# ATP5PD, ATP synthase peripheral stalk subunit d, mitochondrial, Bos taurus

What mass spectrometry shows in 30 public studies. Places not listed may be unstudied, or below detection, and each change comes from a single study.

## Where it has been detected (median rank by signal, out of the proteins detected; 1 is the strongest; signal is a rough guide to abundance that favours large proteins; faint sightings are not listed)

- testis; #110 of 4400 (1 study)
- granulosa cells; #220 of 4100 (1 study)
- sperm; #150 of 1700 (3 studies, 99 to 180)
- kidney; #300 of 5200 (1 study)
- blastocyst; #240 of 2200 (2 studies, 200 to 260)
- longissimus thoracis muscle; #140 of 600 (1 study)
- anterior pituitary; #370 of 3800 (1 study)
- skeletal muscle; #190 of 940 (1 study)
- myoblasts; #460 of 4800 (1 study)
- rumen wall; #160 of 560 (1 study)
- cumulus cells; #320 of 2100 (1 study)
- cerebral cortex; #250 of 1200 (1 study)
- embryo; #350 of 1700 (1 study)
- 4-6 cell embryo; #340 of 1600 (1 study)
- MDBK cells (Bos taurus with Caprine alphaherpesvirus 1); #510 of 3100 (1 study)
- arcuate nucleus; #620 of 4300 (1 study)
- MDBK cells; #540 of 3100 (1 study)
- endometrial epithelial cells; #420 of 1700 (1 study)
- rumen epithelium; #580 of 3000 (1 study)
- liver; #300 of 720 (1 study)
- corpus luteum; #470 of 1700 (1 study)
- soft palate epithelial cells (Bos taurus with Foot-and-mouth disease virus); #590 of 2400 (1 study)
- oocytes; #320 of 700 (2 studies, 230 to 400)
- 8-12 cell embryo; #490 of 1600 (1 study)
- milk somatic cells; #640 of 1500 (1 study)

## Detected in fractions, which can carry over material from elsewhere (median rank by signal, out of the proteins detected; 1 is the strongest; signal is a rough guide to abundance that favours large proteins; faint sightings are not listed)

- heart, mitochondria; #8 of 3500 (1 study)
- retinal rod outer segment discs, membranes; #28 of 380 (1 study)
- liver, membranes; #80 of 1000 (1 study)
- rod outer segments, membranes; #150 of 2900 (1 study)
- endometrium, decellularized extracellular matrix; #450 of 1900 (1 study)
- oviduct, decellularized extracellular matrix; #510 of 2500 (1 study)
- ovarian medulla, decellularized extracellular matrix; #540 of 2200 (1 study)
- ovarian cortex, decellularized extracellular matrix; #520 of 1900 (1 study)